Title: 2-hydroxychromene-2-carboxylate isomerase (Rmet_0109) in Cupriavidus metallidurans

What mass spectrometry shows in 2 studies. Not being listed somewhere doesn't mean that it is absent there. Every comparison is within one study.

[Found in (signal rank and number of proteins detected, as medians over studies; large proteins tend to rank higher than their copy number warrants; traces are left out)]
- cultured cells — no. 410 of 1900 (2 studies, 390 to 440)

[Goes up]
- copper (5 days) vs untreated — Cupriavidus metallidurans CH34 cells in mineral water — 5.2-fold (n=3)
- copper ions (2 days) vs untreated — Cupriavidus metallidurans CH34 cells in mineral water — 4.4-fold (n=3)
- copper ions (3 days) vs untreated — Cupriavidus metallidurans CH34 cells in mineral water — 4.1-fold (n=3)
- copper ions (4 days) vs untreated — Cupriavidus metallidurans CH34 cells in mineral water — 12-fold (n=3)